## I79_002954 – Peroxiredoxin-1 in Cricetulus griseus [G3GYP9]

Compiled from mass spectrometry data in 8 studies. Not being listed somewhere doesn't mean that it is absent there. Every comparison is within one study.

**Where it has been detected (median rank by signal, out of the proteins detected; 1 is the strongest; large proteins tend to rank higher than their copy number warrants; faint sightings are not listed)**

* CHO cells; no. 3 of 1100 (1 study)
* CHO-K1 cells; no. 37 of 3000 (5 studies, 25 to 74)
* CHO-K1GS cells; no. 440 of 4700 (1 study)

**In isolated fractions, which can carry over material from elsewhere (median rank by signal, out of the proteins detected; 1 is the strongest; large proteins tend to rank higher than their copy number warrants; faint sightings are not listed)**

* CHO cells, culture medium; no. 1 of 1400 (1 study)
* CHO cells, subcellular fractions pooled; no. 12 of 4600 (1 study)
* CHO-K1 cells, microvesicles; no. 54 of 300 (1 study)

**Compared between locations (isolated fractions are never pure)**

* Cricetulus griseus CHO-K1 cells; small extracellular vesicles vs microvesicles, logarithmic phase: 4.5x lower (n=2)